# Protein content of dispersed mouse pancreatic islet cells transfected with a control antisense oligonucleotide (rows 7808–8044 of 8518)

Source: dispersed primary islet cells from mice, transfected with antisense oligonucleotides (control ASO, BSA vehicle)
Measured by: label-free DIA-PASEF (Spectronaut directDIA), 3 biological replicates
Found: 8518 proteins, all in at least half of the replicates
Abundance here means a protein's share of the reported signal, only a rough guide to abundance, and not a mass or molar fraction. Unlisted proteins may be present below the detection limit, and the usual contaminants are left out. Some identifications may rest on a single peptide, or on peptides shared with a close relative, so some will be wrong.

gene	name	abundance (ppm)	found in
Kdm2b	Lysine-specific demethylase 2B	4.9	3/3
Ccdc80	Coiled-coil domain-containing protein 80	4.9	3/3
Palm	Paralemmin-1	4.9	3/3
Msl2	E3 ubiquitin-protein ligase MSL2	4.9	3/3
E2f4	Transcription factor E2F4	4.9	3/3
Rps6kl1	Ribosomal protein S6 kinase-like 1	4.9	3/3
Coa5	Cytochrome c oxidase assembly factor 5	4.9	3/3
Lcorl	Ligand-dependent nuclear receptor corepressor-like protein	4.9	3/3
Syt14	Synaptotagmin-14	4.9	2/3
Lrrc49	Leucine-rich repeat-containing protein 49	4.9	3/3
2410004B18Rik	UPF0690 protein C1orf52 homolog	4.9	3/3
Postn	Periostin	4.9	3/3
Sh3rf1	E3 ubiquitin-protein ligase SH3RF1	4.9	3/3
Nsd2	Histone-lysine N-methyltransferase NSD2	4.9	3/3
Mlh1	DNA mismatch repair protein Mlh1	4.8	3/3
Cdr2	Cerebellar degeneration-related protein 2	4.8	3/3
Nrip3	Nrip3 protein	4.8	2/3
Pbx2	Pre-B-cell leukemia transcription factor 2	4.8	3/3
Trim11	E3 ubiquitin-protein ligase TRIM11	4.8	2/3
Tmem9	Proton-transporting V-type ATPase complex assembly regulator TMEM9	4.8	2/3
Pyroxd1	Pyridine nucleotide-disulfide oxidoreductase domain-containing protein 1	4.8	3/3
Btd	Biotinidase	4.8	3/3
Sema4d	Semaphorin-4D	4.8	3/3
Cyp3a13	Cytochrome P450 3A13	4.8	2/3
Sh3pxd2b	SH3 and PX domain-containing protein 2B	4.8	3/3
Zmiz2	Zinc finger MIZ domain-containing protein 2	4.8	3/3
Fhip1a	FHF complex subunit HOOK-interacting protein 1A	4.8	3/3
Ell	RNA polymerase II elongation factor ELL	4.8	3/3
Rsrp1	Arginine/serine-rich protein 1	4.8	3/3
Ercc3	General transcription and DNA repair factor IIH helicase/translocase subunit XPB	4.8	3/3
Ndrg2	Protein NDRG2	4.8	3/3
Pde4b	Phosphodiesterase	4.8	3/3
Clip4	CAP-Gly domain-containing linker protein 4	4.8	3/3
Ifrd2	Interferon-related developmental regulator 2	4.8	2/3
Ccdc9b	Coiled-coil domain-containing protein 9B	4.7	2/3
Fhod3	FH1/FH2 domain-containing protein 3	4.7	3/3
Tlnrd1	Talin rod domain-containing protein 1	4.7	3/3
Tyk2	Non-receptor tyrosine-protein kinase TYK2	4.7	3/3
Brpf3	Bromodomain and PHD finger-containing protein 3	4.7	3/3
Tnfrsf21	Tumor necrosis factor receptor superfamily member 21	4.7	3/3
Abcd4	Lysosomal cobalamin transporter ABCD4	4.7	3/3
Cdk17	Cyclin-dependent kinase 17	4.7	2/3
Ift52	Intraflagellar transport protein 52 homolog	4.7	3/3
Serpinb8	Serpin B8	4.7	3/3
Actr6	Actin-related protein 6	4.7	3/3
Tmem50a	Transmembrane protein 50A	4.7	3/3
Nedd1	Protein NEDD1	4.7	3/3
Flrt1	Leucine-rich repeat transmembrane protein FLRT1	4.7	2/3
Bend3	BEN domain-containing protein 3	4.7	3/3
Lrp6	Low-density lipoprotein receptor-related protein	4.7	3/3
Crebrf	CREB3 regulatory factor	4.7	3/3
Ubtd2	Ubiquitin domain-containing protein 2	4.7	3/3
Poglut2	Protein O-glucosyltransferase 2	4.7	3/3
Znrf1	E3 ubiquitin-protein ligase ZNRF1	4.7	2/3
Ephx2	Bifunctional epoxide hydrolase 2	4.7	3/3
Rp1	Retinitis pigmentosa 1 (human)	4.7	2/3
Kctd15	BTB/POZ domain-containing protein KCTD15	4.7	3/3
Mad2l1bp	MAD2L1-binding protein	4.7	2/3
Ndst4	Bifunctional heparan sulfate N-deacetylase/N-sulfotransferase 4	4.6	3/3
Phf8	Histone lysine demethylase PHF8	4.6	3/3
Atxn7l3b	Ataxin-7-like protein 3B	4.6	3/3
Smc5	Structural maintenance of chromosomes protein 5	4.6	2/3
Apba3	Amyloid-beta A4 precursor protein-binding family A member 3	4.6	3/3
Gfra1	GDNF family receptor alpha-1	4.6	3/3
Ecm1	Extracellular matrix protein 1	4.6	2/3
Rsl24d1	Probable ribosome biogenesis protein RLP24	4.6	2/3
Znf655	Zinc finger protein 655	4.6	3/3
Tsr3	18S rRNA aminocarboxypropyltransferase	4.6	3/3
Kcnab2	Voltage-gated potassium channel subunit beta-2	4.6	3/3
Tcf4	Transcription factor 4	4.6	3/3
Acsf2	Medium-chain acyl-CoA ligase ACSF2, mitochondrial	4.6	3/3
Sp1	Transcription factor Sp1	4.6	3/3
Cox18	Cytochrome c oxidase assembly protein COX18, mitochondrial	4.6	3/3
Bap1	Ubiquitin carboxyl-terminal hydrolase BAP1	4.6	3/3
Zfp91	E3 ubiquitin-protein ligase ZFP91	4.6	3/3
Zfp869	Zinc finger protein 869	4.6	3/3
Sgms2	Phosphatidylcholine:ceramide cholinephosphotransferase 2	4.6	3/3
Zfand5	AN1-type zinc finger protein 5	4.6	3/3
Tubg2	Tubulin gamma-2 chain	4.6	3/3
Parp8	Protein mono-ADP-ribosyltransferase PARP8	4.6	3/3
Ulk1	Serine/threonine-protein kinase ULK1	4.5	3/3
Sacs	Sacsin	4.5	3/3
Cadm4	Cell adhesion molecule 4	4.5	3/3
Ndor1	NADPH-dependent diflavin oxidoreductase 1	4.5	3/3
Dctn3	Dynactin subunit 3	4.5	3/3
Ppan	Suppressor of SWI4 1 homolog	4.5	2/3
Ciao2b	Cytosolic iron-sulfur assembly component 2B	4.5	3/3
Specc1	Cytospin-B	4.5	3/3
Syn3	Synapsin-3	4.5	3/3
Padi2	Protein-arginine deiminase type-2	4.5	2/3
Rc3h2	Roquin-2	4.5	3/3
Pald1	Paladin	4.5	3/3
Ccnc	Cyclin-C	4.5	3/3
Fbxo33	F-box only protein 33	4.5	3/3
Mrpl49	Large ribosomal subunit protein mL49	4.5	3/3
Igfbp4	Insulin-like growth factor-binding protein 4	4.5	2/3
Cib1	Calcium and integrin-binding protein 1	4.5	3/3
Phf21b	PHD finger protein 21B	4.5	3/3
Nostrin	Nostrin	4.5	3/3
Coil	Coilin	4.5	3/3
Rab11fip5	Rab11 family-interacting protein 5	4.5	3/3
Samtor	S-adenosylmethionine sensor upstream of mTORC1	4.5	2/3
Tfpt	TCF3 fusion partner homolog	4.5	3/3
Ing3	Inhibitor of growth protein 3	4.5	3/3
Ttf1	Transcription termination factor 1	4.5	3/3
Ccl28	C-C motif chemokine 28	4.5	3/3
Aspa	Aspartoacylase	4.5	3/3
Rnf220	E3 ubiquitin-protein ligase Rnf220	4.5	3/3
Pyurf	Protein preY, mitochondrial	4.4	2/3
Lypd8l	EP1	4.4	2/3
Miga1	Mitoguardin 1	4.4	3/3
Tyw3	tRNA wybutosine-synthesizing protein 3 homolog	4.4	3/3
Tpgs1	Tubulin polyglutamylase complex subunit 1	4.4	3/3
Bco2	Carotenoid-cleaving dioxygenase, mitochondrial	4.4	2/3
Cp	Ceruloplasmin	4.4	3/3
Dcxr	L-xylulose reductase	4.4	3/3
Phc3	Polyhomeotic-like protein 3	4.4	3/3
Sestd1	SEC14 domain and spectrin repeat-containing protein 1	4.4	3/3
Nr1d1	Nuclear receptor subfamily 1 group D member 1	4.4	2/3
Gamt	Guanidinoacetate N-methyltransferase	4.4	3/3
Cdan1	Codanin-1	4.4	3/3
Ing2	Inhibitor of growth protein 2	4.4	3/3
Pde1b	Phosphodiesterase	4.4	3/3
Rgl1	Ral guanine nucleotide dissociation stimulator-like 1	4.4	2/3
Hpx	Hemopexin	4.4	2/3
Panx1	Pannexin-1	4.4	3/3
Dmwd	Dystrophia myotonica WD repeat-containing protein	4.4	3/3
Polr2j	DNA-directed RNA polymerase II subunit RPB11	4.4	3/3
Gprasp3	G protein-coupled receptor associated sorting protein 3	4.4	3/3
Alas1	5-aminolevulinate synthase, non-specific, mitochondrial	4.3	3/3
Shc2	SHC-transforming protein 2	4.3	3/3
Trmt10a	tRNA methyltransferase 10 homolog A	4.3	2/3
Tnrc6c	Trinucleotide repeat-containing gene 6C protein	4.3	3/3
Dram2	DNA damage-regulated autophagy modulator protein 2	4.3	2/3
Sclt1	Sodium channel and clathrin linker 1	4.3	2/3
Tepsin	AP-4 complex accessory subunit Tepsin	4.3	3/3
Pcdh15	Protocadherin-15	4.3	3/3
Gfod2	Glucose-fructose oxidoreductase domain-containing protein 2	4.3	3/3
Eif4enif1	Eukaryotic translation initiation factor 4E transporter	4.3	3/3
Hmox1	Heme oxygenase 1	4.3	2/3
Nsmce4a	Non-structural maintenance of chromosomes element 4	4.3	3/3
Nlk	Serine/threonine-protein kinase NLK	4.3	2/3
Edrf1	Erythroid differentiation-related factor 1	4.3	3/3
Tmtc4	Protein O-mannosyl-transferase TMTC4	4.3	3/3
Zkscan3	Zinc finger protein with KRAB and SCAN domains 3	4.3	3/3
Fam13b	Protein FAM13B	4.3	3/3
Plekhg5	Pleckstrin homology domain-containing family G member 5	4.3	3/3
Tnfaip3	Tumor necrosis factor alpha-induced protein 3	4.3	3/3
Rrp36	rRNA biogenesis protein RRP36	4.3	2/3
Clk4	Dual specificity protein kinase CLK4	4.2	3/3
Gas7	Growth arrest specific 7	4.2	2/3
Rccd1	RCC1 domain-containing protein 1	4.2	3/3
Atp1b2	Sodium/potassium-transporting ATPase subunit beta-2	4.2	2/3
Znf771	Zinc finger protein 771	4.2	3/3
Tuft1	Tuftelin	4.2	3/3
Parp2	Poly [ADP-ribose] polymerase 2	4.2	3/3
Znhit2	Zinc finger HIT domain-containing protein 2	4.2	3/3
Mier3	Mesoderm induction early response protein 3	4.2	3/3
Znf800	Zinc finger protein 800	4.2	2/3
Tafazzin	Tafazzin	4.2	2/3
Ttll7	Tubulin polyglutamylase TTLL7	4.2	3/3
Iqce	IQ domain-containing protein E	4.2	3/3
Tec	Tyrosine-protein kinase Tec	4.2	2/3
Rubcn	RUN domain and cysteine-rich domain containing, Beclin 1-interacting protein	4.2	3/3
Aptx	Aprataxin	4.2	3/3
Mfap2	Microfibrillar-associated protein 2	4.2	3/3
Notch1	Neurogenic locus notch homolog protein 1	4.2	3/3
Epc1	Enhancer of polycomb homolog 1	4.2	3/3
Trip6	Thyroid receptor-interacting protein 6	4.2	2/3
Kcnb1	Potassium voltage-gated channel subfamily B member 1	4.2	3/3
Itpkc	Inositol-trisphosphate 3-kinase C	4.2	3/3
Rrp1b	Ribosomal RNA processing protein 1 homolog B	4.2	3/3
Leprotl1	Leptin receptor overlapping transcript-like 1	4.2	3/3
Vav2	Guanine nucleotide exchange factor VAV2	4.2	3/3
Agrn	Agrin	4.1	3/3
Mitd1	MIT domain-containing protein 1	4.1	3/3
Bacc1	BPTF-associated chromatin complex component 1	4.1	3/3
Nfatc2ip	NFATC2-interacting protein	4.1	2/3
Jade2	E3 ubiquitin-protein ligase Jade-2	4.1	3/3
Abcb4	Phosphatidylcholine translocator ABCB4	4.1	3/3
Oas3	2'-5'-oligoadenylate synthase 3	4.1	3/3
Znf652	Zinc finger protein 652	4.1	3/3
Slitrk3	SLIT and NTRK-like protein 3	4.1	2/3
Slc25a38	Mitochondrial glycine transporter	4.1	3/3
Usp11	Ubiquitin carboxyl-terminal hydrolase 11	4.1	3/3
Scn2a	Sodium channel protein type 2 subunit alpha	4.1	3/3
Ldaf1	Lipid droplet assembly factor 1	4.1	3/3
Chrnb2	Neuronal acetylcholine receptor subunit beta-2	4.1	2/3
Tmem106c	Transmembrane protein 106C	4.1	3/3
Tnfrsf14	Tumor necrosis factor receptor superfamily, member 14 (herpesvirus entry mediator)	4.1	3/3
Obi1	ORC ubiquitin ligase 1	4.1	2/3
Klf13	Krueppel-like factor 13	4.1	2/3
Nlgn2	Neuroligin-2	4.1	3/3
Cd274	Programmed cell death 1 ligand 1	4.1	3/3
Gstm7	Glutathione S-transferase Mu 7	4.1	3/3
Tprn	Taperin	4.1	3/3
Rexo1	RNA exonuclease 1 homolog	4.1	2/3
Rnf216	E3 ubiquitin-protein ligase RNF216	4.1	2/3
Tenm4	Teneurin-4	4.1	3/3
Nktr	NK-tumor recognition protein	4.1	3/3
Tfdp1	Transcription factor Dp-1	4.1	3/3
Psmd10	26S proteasome non-ATPase regulatory subunit 10	4.1	3/3
Tmem94	Transmembrane protein 94	4	2/3
Nfatc3	Nuclear factor of activated T-cells, cytoplasmic 3	4	2/3
Sgcb	Beta-sarcoglycan	4	3/3
Rab40c	Ras-related protein Rab-40C	4	2/3
Mllt1	Btk-PH-domain binding protein	4	2/3
Pola1	DNA polymerase alpha catalytic subunit	4	3/3
Kdm4c	Lysine-specific demethylase 4C	4	3/3
Plxna1	Plexin-A1	4	3/3
Homez	Homeobox and leucine zipper protein Homez	4	3/3
Sis	Sucrase isomaltase	4	2/3
Gcnt4	Beta-1,3-galactosyl-O-glycosyl-glycoprotein beta-1,6-N-acetylglucosaminyltransferase 4	4	3/3
Tspyl5	Testis-specific Y-encoded-like protein 5	4	3/3
Fbxo28	F-box only protein 28	4	3/3
Ca13	Carbonic anhydrase 13	4	3/3
Prim2	DNA primase large subunit	4	2/3
Cstf2t	Cleavage stimulation factor subunit 2 tau variant	4	3/3
Polk	DNA polymerase kappa	4	3/3
Mtrr	Methionine synthase reductase	3.9	3/3
Tmub2	Transmembrane and ubiquitin-like domain-containing protein 2	3.9	3/3
Cyb5r2	NADH-cytochrome b5 reductase 2	3.9	2/3
Pcgf6	Polycomb group RING finger protein 6	3.9	3/3
Kri1	Protein KRI1 homolog	3.9	3/3
Ngfr	Tumor necrosis factor receptor superfamily member 16	3.9	3/3
Smn1	Survival motor neuron protein	3.9	3/3
Pecam1	Platelet endothelial cell adhesion molecule	3.9	3/3
Mitf	Microphthalmia-associated transcription factor	3.9	3/3
Klhl13	Kelch-like protein 13	3.9	2/3
Jak2	Tyrosine-protein kinase JAK2	3.9	3/3
Nipa1	Magnesium transporter NIPA1	3.9	3/3
Trim47	E3 ubiquitin-protein ligase TRIM47	3.9	3/3
Lox	Protein-lysine 6-oxidase	3.9	3/3
Snapin	SNARE-associated protein Snapin	3.9	3/3
Phlda1	Pleckstrin homology-like domain family A member 1	3.9	2/3
Rhoq	Rho-related GTP-binding protein RhoQ	3.9	3/3
Arhgap44	Rho GTPase-activating protein 44	3.9	3/3